## Plasmodium falciparum PF3D7_1361100 (Protein transport protein Sec24A) [C0H5J6]

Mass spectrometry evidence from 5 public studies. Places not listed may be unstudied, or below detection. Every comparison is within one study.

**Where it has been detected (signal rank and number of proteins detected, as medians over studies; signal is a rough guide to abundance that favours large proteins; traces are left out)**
  asexual blood stage (Plasmodium falciparum with Homo sapiens) — #490 of 5900 (1 study)
  cultured cells (Plasmodium falciparum with Homo sapiens) — #400 of 2500 (1 study)
  stage V gametocytes — #500 of 2300 (1 study)
  cultured cells — #730 of 3800 (2 studies, 500 to 960)
  gametocytes — #1300 of 4300 (1 study)